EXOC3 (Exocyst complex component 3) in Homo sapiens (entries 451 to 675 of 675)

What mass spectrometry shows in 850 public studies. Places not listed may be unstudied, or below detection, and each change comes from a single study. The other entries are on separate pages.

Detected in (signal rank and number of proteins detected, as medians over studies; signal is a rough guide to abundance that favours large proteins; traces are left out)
- thoracic aorta | no. 3200 of 6800 (1 study)
- lung tumor | no. 3100 of 6600 (3 studies, 3000 to 4300)
- cerebellum | no. 2400 of 3700 (4 studies, 2000 to 2600)
- RPTEC/TERT1 cells | no. 2400 of 4000 (1 study)
- placental villi (Homo sapiens with Zika virus) | no. 2200 of 3200 (1 study)
- AC16 cells (Homo sapiens with Severe acute respiratory syndrome coronavirus 2) | no. 2600 of 4400 (1 study)
- pluripotent stem cells | no. 2900 of 5600 (1 study)
- Hs 578T cells | no. 2900 of 5600 (2 studies, 2600 to 3300)
- NCI-H292 cells | no. 3000 of 6000 (1 study)
- OVCAR-3 cells | no. 3600 of 8700 (2 studies, 2600 to 4700)
- AC16 cells | no. 3200 of 6500 (2 studies, 2900 to 3400)
- colon | no. 2600 of 4400 (5 studies, 810 to 3200)
- QH cells | no. 2300 of 3500 (1 study)
- AGS cells | no. 2800 of 5300 (3 studies, 2200 to 3200)
- DKFZ-BT66 cells | no. 3000 of 5700 (1 study)
- peripheral blood leukemia cells | no. 3000 of 5700 (2 studies, 2900 to 3100)
- left atrium | no. 2900 of 5300 (1 study)
- HAP1 cells | no. 3300 of 7100 (10 studies, middle half 2500 to 3700)
- NIH:OVCAR-3 cells | no. 2800 of 4900 (1 study)
- MKL-1 cells (Homo sapiens with Merkel cell polyomavirus) | no. 2500 of 3900 (1 study)
- macrophages | no. 2500 of 3900 (1 study)
- OE33 cells | no. 2700 of 4600 (2 studies, 2400 to 3100)
- Caco-2 cells (Homo sapiens with Severe acute respiratory syndrome coronavirus 2) | no. 2900 of 5100 (4 studies, 2400 to 3100)
- coronary artery endothelial cells | no. 2800 of 4800 (1 study)
- LPS141 cells | no. 3700 of 8200 (1 study)
- OVCAR-8 cells | no. 3200 of 6300 (2 studies, 2500 to 3900)
- HCT116 cells | no. 3300 of 6700 (19 studies, middle half 2900 to 3800)
- DAOY cells | no. 3100 of 5900 (2 studies, 2700 to 3500)
- OVSAHO cells | no. 2900 of 5000 (1 study)
- ileum | no. 2400 of 3500 (1 study)
- RCC4 cells | no. 3200 of 6300 (1 study)
- right atrial appendage | no. 2600 of 3900 (1 study)
- CD4+CCR6+ T cells | no. 2900 of 5000 (1 study)
- pancreatic cancer cells | no. 3400 of 7000 (2 studies, 3100 to 3700)
- metastatic pancreatic ductal adenocarcinoma tumor | no. 3400 of 7000 (1 study)
- HEK293T cells (Homo sapiens with Severe acute respiratory syndrome coronavirus 2) | no. 3000 of 5200 (1 study)
- KM12 cells | no. 3000 of 5500 (2 studies, 3000 to 3100)
- U1 cells (Homo sapiens with Human immunodeficiency virus 1) | no. 3300 of 6400 (1 study)
- colorectal adenoma | no. 3000 of 5200 (2 studies, 2800 to 3200)
- KM12L4a cells | no. 3100 of 5600 (1 study)
- pelvis | no. 3000 of 5400 (1 study)
- LP-1 cells | no. 3700 of 8100 (1 study)
- VL-17A cells | no. 3200 of 6100 (1 study)
- DU145 cells | no. 3300 of 6200 (2 studies, 3000 to 3600)
- cultured cancer cells | no. 3800 of 8300 (1 study)
- LM3 cells | no. 3000 of 5300 (1 study)
- iPSC-derived midbrain progenitor cells | no. 3400 of 6700 (1 study)
- HK-2 cells | no. 2800 of 4600 (2 studies, 2600 to 3000)
- T cells | no. 3000 of 5300 (2 studies, 2900 to 3200)
- K029A cells | no. 3400 of 6600 (1 study)
- LNCaP cells | no. 3400 of 6400 (4 studies, 2100 to 4100)
- intermediate monocytes | no. 2700 of 4100 (1 study)
- induced hepatocytes | no. 3200 of 5900 (1 study)
- carotid atherosclerotic plaque | no. 2800 of 4400 (1 study)
- A549-ACE2 cells | no. 3300 of 6000 (2 studies, 2700 to 3900)
- myotubes | no. 2900 of 4800 (1 study)
- U937 cells | no. 3300 of 6100 (4 studies, 2800 to 3600)
- HMC3 cells | no. 3800 of 8100 (2 studies, 3600 to 4100)
- A549 cells (Homo sapiens with Simian adenovirus Y25 with Severe acute respiratory syndrome coronavirus 2) | no. 3400 of 6400 (1 study)
- OKF6/TERT1 cells | no. 2700 of 4100 (1 study)
- MUTZ-3 cells | no. 2800 of 4200 (1 study)
- lung microvascular endothelial cells | no. 2900 of 4600 (1 study)
- A549 cells (Homo sapiens with Severe acute respiratory syndrome coronavirus 2) | no. 3300 of 6000 (2 studies, 3000 to 3600)
- occipital cortex | no. 2700 of 3800 (1 study)
- C-28/I2 cells | no. 2700 of 3800 (1 study)
- N/TERT-1 keratinocytes | no. 3600 of 6900 (1 study)
- neural stem cells | no. 4000 of 8400 (2 studies, 3600 to 4300)
- transplanted colon organoids | no. 3000 of 4700 (1 study)
- EA.hy926 cells | no. 3800 of 7900 (2 studies, 3600 to 4100)
- A673 cells | no. 3400 of 5900 (2 studies, 2900 to 3800)
- SK-N-SH cells (Homo sapiens with Severe acute respiratory syndrome coronavirus 2) | no. 3000 of 4600 (1 study)
- RPMI-8226 cells | no. 3400 of 6200 (2 studies, 2800 to 4100)
- retinal pigment epithelium | no. 3700 of 7100 (1 study)
- MFM223 and MDA-MB-231 cells | no. 3700 of 6900 (1 study)
- liver | no. 3200 of 5300 (9 studies, middle half 3000 to 3300)
- vertebra bone marrow | no. 3300 of 5400 (1 study)
- tonsil | no. 3100 of 5000 (1 study)
- THP-1 macrophages | no. 3300 of 5500 (7 studies, 1800 to 3700)
- WaGa cells (Homo sapiens with Merkel cell polyomavirus) | no. 2900 of 4200 (1 study)
- T-REx-293 cells | no. 3800 of 7100 (2 studies, 3500 to 4000)
- HBEC3-KT cells | no. 3000 of 4600 (1 study)
- bile duct | no. 3000 of 4600 (1 study)
- KURAMOCHI cells | no. 3200 of 5100 (1 study)
- tumor | no. 3600 of 6200 (1 study)
- cardiac organoids | no. 3300 of 5200 (2 studies, 2600 to 4000)
- CD8+ CAR-T cells | no. 3600 of 6400 (1 study)
- NCI-H2030 cells | no. 3400 of 5600 (2 studies, 3200 to 3600)
- T2 cells | no. 3100 of 4700 (1 study)
- low-grade serous ovarian carcinoma cell lines | no. 3400 of 5500 (1 study)
- luminal progenitor cells | no. 3500 of 5800 (1 study)
- DKFZ-BT40 cells | no. 3500 of 5600 (1 study)
- CD4+ CAR-T cells | no. 3400 of 5100 (1 study)
- OV81.2 cells | no. 4000 of 7200 (1 study)
- pelvis bone marrow | no. 3500 of 5500 (1 study)
- BE(2)-C cells | no. 4100 of 7400 (1 study)
- CD4+ T cells | no. 4200 of 7700 (2 studies, 3000 to 5300)
- Burkitt lymphoma tumor | no. 3300 of 4900 (1 study)
- NT2-D1 cells | no. 3300 of 4800 (1 study)
- jejunal mucosa | no. 3900 of 6400 (1 study)
- HMy2.C1R cells | no. 4300 of 7700 (1 study)
- GP2d cells | no. 3900 of 6200 (1 study)
- HCT-15 cells | no. 3700 of 5400 (1 study)
- HEL cells | no. 3800 of 5500 (1 study)
- VCaP cells | no. 4400 of 7100 (1 study)
- jejunal enterocytes | no. 4100 of 6200 (1 study)
- jejunal enteroids | no. 4300 of 6700 (1 study)
- HUVEC-CS cells | no. 4100 of 5900 (1 study)

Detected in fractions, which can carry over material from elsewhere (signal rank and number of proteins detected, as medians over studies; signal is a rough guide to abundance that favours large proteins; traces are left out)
- HEK293 cells, polysome fractions 9-10 | no. 320 of 2900 (1 study)
- AC16 cells, extracellular vesicles | no. 310 of 2000 (1 study)
- C91/PL cells, virions (Homo sapiens with Human T-lymphotropic virus 1) | no. 360 of 2100 (1 study)
- HEK293 cells, polysome fractions 11-20 | no. 440 of 2300 (1 study)
- MCF7 cells, membrane and organelle fraction | no. 480 of 1800 (1 study)
- fibroblasts, organelles | no. 960 of 6700 (1 study)
- fetal cortex cerebroids, insoluble extracellular matrix fraction | no. 610 of 2500 (1 study)
- fibroblasts, organelles (Homo sapiens with Murine respirovirus) | no. 1000 of 6700 (1 study)
- PANC-1 cells, extracellular vesicles | no. 640 of 2500 (1 study)
- A549 cells, early endosomes (Homo sapiens with Influenza A virus) | no. 1200 of 7400 (1 study)
- K562 cells, lysosomal insoluble fraction | no. 860 of 3600 (1 study)
- IMR-90 cells, insoluble fraction | no. 1300 of 7300 (1 study)
- cerebral cortex, microvessels | no. 1300 of 6100 (1 study)
- fibroblasts, nucleus (Homo sapiens with Murine respirovirus) | no. 1500 of 6600 (1 study)
- cerebral cortex, synaptoneurosomes | no. 1300 of 5400 (1 study)
- spinal cord, synaptoneurosomes | no. 1400 of 5500 (1 study)
- fibroblasts, nucleus | no. 1500 of 6600 (1 study)
- metastatic melanoma tissue, extracellular vesicles | no. 1500 of 6000 (1 study)
- RPE1 cells, chromatin | no. 1400 of 4600 (1 study)
- Huh7 cells, cytoplasm | no. 1600 of 5700 (1 study)
- iPSC-derived cardiac fibroblast matrix, decellularized extracellular matrix | no. 1600 of 5700 (1 study)
- LAPC-4 cells, extracellular vesicles | no. 1600 of 5600 (1 study)
- angular gyrus, sarkosyl-insoluble fraction | no. 1900 of 7500 (1 study)
- engineered vascular tissue, ECM-enriched extract (guanidine) | no. 2000 of 7800 (1 study)
- engineered vascular tissue, soluble extract | no. 2300 of 8100 (1 study)
- glioblastoma cells, mitochondria-associated membranes | no. 2200 of 7500 (1 study)

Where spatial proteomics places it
- plasma membrane (UniProt gives cytoplasm and perinuclear region) | MRC-5 cells, HFFF2 cells, fibroblasts, HEK293 cells
- cytosol, including cytoskeleton | HCC827 cells, NCI-H322 cells, U251 cells

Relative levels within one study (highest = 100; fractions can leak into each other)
- hepatic stellate cells 100, liver sinusoidal endothelial cells 62, Kupffer cells 23
- foreskin fibroblasts 100, induced pluripotent stem cells 50, embryoid bodies 47
- Kasumi-1 cells 100, HL-60 cells 81, ME-1 cells 77, MV4-11 cells 71, down to RS4;11 cells 41
- TT cells 100, COR-L24 cells 54, KYSE-270 cells 54, SU.86.86 cells 36
- RPE1 cells 100, HEK293T cells 76, U2OS cells 55, HCT116 cells 49
- SNU-387 cells 100, SNU-182 cells 97, HuH-1 cells 84, Hep3B cells 79, down to HuH-6 cells 33
- HPAC cells 100, PANC-1 cells 86, AsPC-1 cells 55, MIA PaCa-2 cells 46, down to SW1990 cells 39
- SNU-387 cells 100, SNU-182 cells 96, HuH-1 cells 84, Hep3B cells 79, down to Huh-6 cells 33
- fractions of HEK293T cells: SEC61b-positive ER membrane vesicles 100, microsomes 37, whole 21

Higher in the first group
- human 1BR3-hTERT immortalized fibroblasts | 6 Gy irradiation (48 h) vs untreated, in PBRM1 knockout cells | 1.3-fold (n=2)
- human Calu-3 cells | SARS-CoV-2 infection (24 h) vs mock | 1.4-fold (n=3)
- human cerebral organoids derived from stem cells | day 70 vs day 0 of differentiation | 1.5-fold (n=4)
- human cerebral organoids derived from stem cells | day 120 vs day 0 of differentiation | 1.5-fold (n=4)
- 10-week cortical organoids differentiated from human induced pluripotent stem cells vs human induced pluripotent stem cells (UCLiOO017-A-1 line) | cortical organoids (IDMA medium) vs undifferentiated iPSCs | 3.4-fold (n=3)
- 10-week cortical organoids differentiated from human induced pluripotent stem cells vs human induced pluripotent stem cells (UCLiOO017-A-1 line) | cortical organoids (BrainPhys medium) vs undifferentiated iPSCs | 2.8-fold (n=3)
- normal human dermal fibroblasts cultured in vitro | conversion into adipocyte-like cells vs non-converted fibroblasts | 1.7-fold (n=6)
- human HEK293T cells | MG132 vs DMSO in cysteine-free medium | 1.5-fold (n=4)
- induced hepatocytes differentiated from human iPSCs in culture vs human induced pluripotent stem cells | induced hepatocytes vs iPSCs, both control | 1.7-fold (n=5)
- human hiPSC-derived Ngn2-induced neurons vs human hiPSCs | Ngn2-induced neurons (18 days) vs hiPSCs | 2.9-fold (n=2)
- H9 human embryonic stem cells differentiating into induced neurons by NGN2 induction | day 12 vs day 0 of neuronal differentiation | 1.4-fold (n=2)
- human iPSC-derived NGN2-induced glial-free excitatory neurons (igNeurons) differentiated from iPSCs | 9 days of differentiation vs undifferentiated iPSCs | 1.5-fold (n=3)
- human iPSC-derived NGN2-induced glial-free excitatory neurons (igNeurons) differentiated from iPSCs | day 40 neurons vs undifferentiated iPSCs | 1.8-fold (n=3)
- human iPSC-derived cells carrying doxycycline-inducible NGN2, cultured feeder-free | day 7 of neuronal induction vs undifferentiated iPSCs | 2.3-fold (n=3)
- human iPSC-derived cells carrying doxycycline-inducible NGN2, cultured feeder-free | day 14 of neuronal induction vs undifferentiated iPSCs | 2.5-fold (n=3)
- human iPSC-derived cardiomyocytes | day 60 vs day 5 of maturation, wild type | 2.6-fold (n=3)
- human iPSC-derived cardiomyocytes | day 60 vs day 5 of maturation, cTnC D65A mutant | 2.5-fold (n=3)
- human induced pluripotent stem cells differentiated into keratinocytes in culture | day 17 of differentiation vs day 0 | 1.8-fold (n=5)
- human KOLF2.1J iPSCs differentiated into neurons in culture | day 10 of neuronal differentiation vs undifferentiated iPSCs | 1.7-fold (n=5)
- human KOLF2.1J iPSCs differentiated into neurons in culture | day 14 of neuronal differentiation vs undifferentiated iPSCs | 2.2-fold (n=5)
- human KOLF2.1J iPSCs differentiated into neurons in culture | day 21 of neuronal differentiation vs undifferentiated iPSCs | 2.3-fold (n=5)
- human KOLF2.1J iPSCs differentiated into neurons in culture | day 28 of neuronal differentiation vs undifferentiated iPSCs | 2-fold (n=5)
- human NGN3-inducible iPSC-derived neurons (NGN3m line) differentiated in culture | day 5 vs day 3 of doxycycline-induced NGN3 differentiation | 1.7-fold (n=3)
- human Ff-I01 iPSCs differentiated into hepatocyte-like cells in 2D culture | day 21 of differentiation vs day 0 iPSCs | 1.5-fold (n=3)
- human jejunal enteroids derived from adult stem cells | apical-out suspension culture vs Matrigel culture, both in differentiation medium for 6 days | 1.7-fold (n=4)
- human LUHMES cells differentiated towards neurons in culture | day 15 of differentiation vs day 0, wild type | 1.8-fold (n=3)
- human MCF7 breast cancer cells | long-term estrogen deprivation vs parental regular medium | 1.5-fold (n=3)
- human MDA-MB-231 breast cancer cells | palbociclib (7 days) vs DMSO, in serum-containing medium | 1.6-fold (n=2)
- human MDA-MB-231 breast cancer cells | palbociclib (7 days) vs DMSO, serum-free medium for the last 24 h | 1.6-fold (n=3)
- human MDA-MB-231 triple-negative breast cancer cells | radioresistant vs parental (radiosensitive) | 1.7-fold (n=3)
- human ReNcell neural stem cells differentiated into neurons | day 8 vs day 0 of neuronal induction, 2D culture | 1.5-fold (n=2)
- human ReNcell neural stem cells differentiated into neurons | day 18 vs day 0 of neuronal induction, 2D culture | 1.8-fold (n=2)
- human ReNcell neural stem cells differentiated into neurons | day 8 vs day 0 of neuronal induction, 3D culture | 1.3-fold (n=2)
- human ReNcell neural stem cells differentiated into neurons | day 18 vs day 0 of neuronal induction, 3D culture | 1.6-fold (n=2)
- human SU-DHL-6 diffuse large B cell lymphoma cells | DOT1L inhibitor plus EZH2 inhibitor vs DMSO | 11-fold (n=4)
- human naive pluripotent stem cells differentiated in 2D culture toward trophectoderm | 2% DMSO vs N2B27 medium without DMSO | 1.6-fold
- human WI-38 fibroblast cells | aging vs control | 1.4-fold

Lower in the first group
- primary B cells isolated from human peripheral blood and cultured | EBV infection (7 days) vs uninfected | 1.4-fold (n=3)
- primary B cells isolated from human peripheral blood and cultured | EBV infection (14 days) vs uninfected | 1.4-fold (n=3)
- primary B cells isolated from human peripheral blood and cultured | EBV infection (28 days) vs uninfected | 1.4-fold (n=3)
- brain tissue from human donors | c9+FTLD-TDP vs healthy control | 2.6-fold (n=10)
- primary human brain microvascular endothelial cells | paraquat (100 µM, 24 h) vs untreated | 1.7-fold (n=3)
- human induced pluripotent stem cells 201B7 vs human dermal fibroblasts HDF1388 in culture | iPSC 201B7 vs parental dermal fibroblasts | 2.2-fold (n=3)
- lysosomes isolated by Lyso-IP from human K562 CRISPRi cells (total lysosomal extract) | ATP6V1E1 knockdown vs non-targeting control | 1.7-fold (n=3)
- human LNCaP prostate cancer cells vs human RWPE-1 benign prostate epithelial cells | LNCaP prostate cancer cells vs benign RWPE-1 cells, both in MEM | 1.9-fold (n=3)
- human PaTu-8902 pancreatic cancer cells | 500 nM brequinar (7 days) vs DMSO | 1.3-fold (n=3)
- human SEM B-cell acute lymphoblastic leukemia cells carrying an auxin-inducible degron on CTCF | CTCF degradation by IAA (48 h) vs untreated | 1.4-fold (n=3)
- chromatin fraction of human U2OS cells | H2O2 (60 min) vs untreated | 1.5-fold (n=4)
- tissue-engineered human veins | reconditioning with whole blood vs decellularized | 1.5-fold (n=15)

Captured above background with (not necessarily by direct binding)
- streptavidin pull-downs from human A2780 ovarian cancer cells expressing mycBirA* | mycBirA*-Rab11a vs mycBirA* alone | quantified only in Rab11a (n=4)
- streptavidin pull-downs from human A2780 ovarian cancer cells expressing mycBirA* | mycBirA*-Rab25 vs mycBirA* alone | quantified only in Rab25 (n=4)
- pull-downs with NeutrAvidin beads from lysates of human bone marrow stromal cells | sHA1 pull-down vs biotin alone | quantified only in sHA1 (n=5)
- pull-downs with NeutrAvidin beads from lysates of human bone marrow stromal cells | ppsHA pull-down vs biotin alone | quantified only in ppsHA (n=5)
- streptavidin pull-downs from human cells expressing miniTurbo-OPTN-GFP | biotin labeling vs no biotin, both after bafilomycin A1 pretreatment | 3.9-fold (n=4)
- BioID streptavidin pull-downs from human HEK293 cells | AXL-BirA-HA pull-down vs BirA-HA alone, both stimulated with GAS6 | quantified only in AXL bait GAS6 (n=3)
- streptavidin pull-downs from human Flp-In T-REx HEK293 cells expressing BirA* fusion proteins, treated with tetracycline and biotin | EPHB6-BirA*-FLAG pull-down vs YFP-BirA*-FLAG control | quantified only in EPHB6 bait (n=3)
- APEX2 proximity-labelling streptavidin pull-downs from human HEK293 Flp-In T-REx cells | APEX2-ULK1 vs APEX2 alone, both with non-targeting siRNA | 3.9-fold (n=3)
- APEX2 proximity-labelling streptavidin pull-downs from human HEK293 Flp-In T-REx cells | APEX2-ULK1 vs APEX2 alone, both with FIP200 siRNA | 2.3-fold (n=3)
- anti-GFP BiCAP pull-downs from human HEK293T cells co-expressing V1 and V2 constructs | FAM134B BiCAP pull-down vs control vector pull-down | 3.1-fold (n=3)
- anti-GFP BiCAP pull-downs from human HEK293T cells co-expressing V1 and V2 constructs | FAM134B BiCAP pull-down vs control vector pull-down, both with Torin 1 | 5.4-fold (n=3)
- streptavidin pull-downs from human HEK293T (Flp-In T-REx 293) cells with tetracycline-induced expression of the biotin ligase BirA*, grown with biotin | PSMA4-BirA* pull-down vs BirA* alone | 2.8-fold (n=4)
- streptavidin pull-downs of APEX2-labelled proteins from human HEK293T cells expressing APEX2 fusion constructs | wild-type ZFP36L1-APEX2 pull-down vs GFP-APEX2 control | 2.6-fold (n=3)
- streptavidin pull-downs from human HEK293 T-REx cells expressing BirA*-FLAG fusions, induced with tetracycline and treated with biotin | EPHA2-BirA*-FLAG BioID vs YFP-BirA*-FLAG control | quantified only in EPHA2 BioID (n=3)
- anti-AAK1 immunoprecipitates from human hTERT RPE1 cells | anti-AAK1 IP from wild-type vs AAK1 knockout cells | 4.5-fold (n=4)
- streptavidin pull-downs of biotin-labelled proteins from MALT1-knockout Jurkat cells reconstituted with UltraID constructs | UltraID-MALT1 wild type vs UltraID-P2A-MALT1 control | quantified only in UltraID-MALT1 wt (n=3)
- anti-FLAG pull-downs from human MDA-MB-231 cells | Flag-UBL3 pull-down vs Flag empty vector | 6.7-fold (n=3)
- anti-FLAG pull-downs from human MDA-MB-231 cells | Flag-UBL3 pull-down vs Flag-UBL3 C113/114A mutant pull-down | 7.3-fold (n=3)
- anti-Flag pull-downs from human SW620 colorectal cancer cells | SLAP-Flag pull-down vs control pull-down | 4.3-fold (n=3)
- anti-gH immunoprecipitates from human TIME microvascular endothelial cells | anti-gH IP of cells with wild-type gO virions vs uninfected cells | quantified only in WT virions (n=3)
- anti-GFP pull-downs from human U2OS cells | GFP-FAM134B pull-down vs GFP alone | 2.3-fold (n=3)

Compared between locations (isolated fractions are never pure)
- Homo sapiens A549 cells | late vs early endosomes, infected without amphotericin B | 2.3-fold lower (n=3)
- Homo sapiens CD4+ T cells | nucleus vs cytosol, resting cells | 2.7-fold lower (n=3)
- Homo sapiens CD4+ T cells | membrane/organelle fraction vs cytosol, resting cells | 2-fold lower (n=3)
- Homo sapiens | fibroblasts vs iPSCs | 2-fold higher (n=3)
- Homo sapiens | foreskin fibroblasts vs H9 embryonic stem cells | 1.4-fold higher (n=3)
- Homo sapiens | foreskin fibroblasts vs HS980 embryonic stem cells | 1.4-fold higher (n=3)
- Homo sapiens | HT-29 cells vs iPSCs | 1.4-fold higher (n=3)
- Homo sapiens iPSC-derived cortical neurons | neurites vs somata, wild-type ZNF804A | 1.8-fold higher (n=5)
- human SW480 colorectal cancer cells | small extracellular vesicles vs cell lysate | quantified only in SW480 sEV (n=3)
- Homo sapiens trophectoderm stem cells | extracellular vesicles vs whole cell lysate | 1.9-fold higher (n=6)

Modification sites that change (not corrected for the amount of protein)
- S723 phosphorylation (O60645): human BL-2 Burkitt lymphoma cells | 30 min anti-IgM stimulation vs unstimulated, both with DMSO solvent | 1.7-fold higher (n=2)